TGGT1_243570 (40S ribosomal protein S26), Toxoplasma gondii

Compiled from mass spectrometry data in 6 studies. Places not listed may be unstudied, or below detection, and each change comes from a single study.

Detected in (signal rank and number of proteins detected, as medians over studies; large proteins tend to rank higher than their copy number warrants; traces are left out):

- tachyzoites; no. 400 of 4400 (3 studies, 360 to 1900)
- cultured cells; no. 490 of 2600 (1 study)

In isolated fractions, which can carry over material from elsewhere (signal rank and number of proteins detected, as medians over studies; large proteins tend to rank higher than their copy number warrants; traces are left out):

- tachyzoites, cytoskeleton; no. 81 of 980 (1 study)

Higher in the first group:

- Toxoplasma gondii infection vs uninfected [cultured human cells]: quantified only in infected (n=6)